polC DNA polymerase III PolC-type in Staphylococcus aureus [Q2G1Z8]

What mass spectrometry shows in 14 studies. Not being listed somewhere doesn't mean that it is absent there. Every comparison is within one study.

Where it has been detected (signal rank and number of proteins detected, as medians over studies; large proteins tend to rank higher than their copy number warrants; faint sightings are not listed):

cultured cells — no. 630 of 1500 (14 studies, middle half 480 to 700)

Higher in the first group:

cefazolin (16 µg/mL) vs untreated, in Staphylococcus aureus USA300 JE2 cultures in BHI broth: 2.3-fold (n=3)
growth in milk vs growth on bovine serum, in Staphylococcus aureus JE2 (MRSA) cultures grown on agar: 1.6-fold (n=5)

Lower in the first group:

16 h vs 3 h of growth, in cells of Staphylococcus aureus USA300 LAC grown in TSB: 1.7-fold (n=4)